# Cationic metabolites in human liver tissue surrounding intrahepatic cholangiocarcinoma

Liver tissue adjacent to intrahepatic cholangiocarcinoma was collected at surgery and analysed as the non-tumour reference. Capillary electrophoresis time-of-flight mass spectrometry in positive ion mode was used, which mainly captures amino acids, amines, nucleosides, choline compounds and small peptides.

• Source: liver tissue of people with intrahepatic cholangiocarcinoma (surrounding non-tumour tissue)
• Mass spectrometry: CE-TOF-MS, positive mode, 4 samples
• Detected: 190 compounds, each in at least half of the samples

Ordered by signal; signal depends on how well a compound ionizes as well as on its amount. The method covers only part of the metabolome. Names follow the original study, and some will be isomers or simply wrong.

Rank	Molecule
1	Glycerophosphocholine
2	Urea
3	Valine
4	Glutathione disulfide
5	Aspartic acid
6	Phosphorylcholine
7	Serine
8	Threonine
9	Phenylalanine
10	Ornithine
11	Nicotinamide
12	Asparagine
13	Glutathione
14	Ethanolamine
15	O-Acetylcarnitine
16	Adenosine
17	beta-Alanine
18	2-Aminobutyric acid
19	Hypoxanthine
20	Cysteine
21	Inosine
22	Tyrosine
23	Taurine
24	Thymine
25	Glutamic acid
26	Ile-Val
27	Ergothioneine
28	Creatine
29	Alanine
30	Glutamine
31	Carnitine
32	Creatinine
33	Choline
34	Thiazolidine-4-carboxylic acid
35	Ophthalmic acid
36	Leucine
37	Tryptophan
38	Gly-Ile or Gly-Leu
39	3-Aminoisobutyric acid
40	Methionine
41	Uridine
42	Isobutyrylcarnitine or Butyrylcarnitine
43	Guanidinosuccinic acid
44	Putrescine
45	Spermidine
46	Ile-Ser or Ser-Ile or Ser-Leu or Thr-Val or Val-Thr
47	Betaine
48	Leu-Ala
49	Histidine
50	Proline
51	Cysteine-glutathione disulfide
52	S-Methylglutathione
53	N,N-Dimethylglycine
54	Lysine
55	Sarcosine
56	Cystathionine
57	gamma-Butyrobetaine
58	Hypotaurine
59	Glycine
60	Norleucine or 6-Aminohexanoic acid or beta-Leucine or Betaine or N,N-Diethylglycine
61	gamma-Glutamylcysteine
62	Isoleucine
63	Uracil
64	Leu-Ile or Leu-Leu
65	GABA
66	Leu-Phe
67	N8-Acetylspermidine
68	1-Methylnicotinamide
69	Citrulline
70	Ala-Ala
71	Hydroxyproline
72	Stachydrine
73	Phe-Thr
74	Histamine
75	Lys-Ser or Ser-Lys
76	Ala-Thr or Thr-Ala
77	Ile-Thr or Thr-Ile or Thr-Leu
78	Pyridoxamine 5'-phosphate
79	Ala-Ser or Thr-Gly
80	Arginine
81	Pipecolic acid
82	Guanosine
83	1-Methylhistidine
84	S-Adenosylhomocysteine
85	Tyr-His
86	Gly-Lys or Lys-Gly
87	Tyr-Arg
88	Lys-Ala
89	Gluconolactone
90	2-Aminoadipic acid
91	CAR 5:0
92	Ser-Thr
93	Valyl-Glycine
94	N-Acetylgalactosamine
95	Ile-Gln or Leu-Gln
96	Arg-Tyr or Tyr-Arg
97	Betaine aldehyde
98	Ser-Gly or Gly-Ser
99	Glu-Ser
100	S-Adenosylmethionine
101	Ser-Ser
102	Phe-Gln
103	N-Ethylglycine
104	Spermine
105	N-Acetylcitrulline
106	Thr-Tyr or Tyr-Thr
107	Guanidoacetic acid
108	Ala-Gly or Gly-Ala
109	Gly-Gly
110	Phe-Asn
111	Homospermidine or Aminopropylcadaverine
112	Tyr-Gln
113	Cytidine
114	Adenine
115	Phe-Val
116	Lys-Val
117	Trimethylamine N-oxide
118	Kynurenine
119	N1-Methyl-4-pyridone-5-carboxamide
120	N-Acetylcysteine
121	Trigonelline
122	SDMA
123	Norepinephrine
124	Val-Lys
125	Thr-Lys
126	1-Aminopropan-2-ol
127	Arg-Ser or Ser-Arg
128	Val-His
129	N6-Methyllysine
130	His-Thr or Thr-His
131	Lys-Phe or Phe-Lys
132	Val-Glu
133	Arg-Gly or Gly-Arg
134	Val-Arg
135	Thr-Thr
136	5-Aminovaleric acid
137	Val-Asp
138	Cystine
139	Lys-Tyr or Tyr-Lys
140	Arg-Thr
141	Ser-Asn
142	Leu-His
143	Isoleucyl-Alanine
144	Pro-Val
145	Methionine sulfoxide
146	Asn-Val or Val-Asn
147	NMN
148	Glu-Lys or Lys-Glu
149	Gly-Met or Met-Gly
150	Lys-Gln
151	Ser-His
152	Met-Gln
153	Phe-Arg
154	Tyr-Gly
155	Glu-Tyr or Tyr-Glu
156	Pantetheine 4'-phosphate
157	Glucosamine
158	Ala-Asp or Asp-Ala
159	Guanine
160	Thr-Glu
161	Ile-Asp or Leu-Asp
162	Asp-Lys
163	Argininosuccinic acid
164	Gly-His or His-Gly
165	1-Methyl-4-imidazoleacetic acid
166	Thymidine
167	5-Hydroxylysine
168	Homoserine lactone
169	N5-Ethylglutamine
170	Thr-Asp or Asp-Thr or Ser-Glu
171	Arg-Glu or Glu-Arg
172	Thiamine
173	1-Methyladenosine
174	Saccharopine
175	Arg-Asn or Asn-Arg
176	Gly-Asn
177	Glycyl-Valine
178	Pro-Ala
179	Ala-Arg or Arg-Ala
180	Gln-Thr or Thr-Gln
181	trans-Glutaconic acid
182	CAR 8:0
183	N6-Acetyllysine
184	Prenylcysteine
185	1-Methylhistamine
186	Arg-Val
187	Pro-Arg
188	CAR 3:0;DC
189	Arginyl-glutamine
190	Met-Thr

Glycerophosphocholine and urea lead the list, with urea and ornithine reflecting the liver's urea cycle. Oxidised glutathione ranks above reduced glutathione, which may partly arise from oxidation during tissue handling. Ophthalmic acid, a glutathione analogue made in liver, is also detected.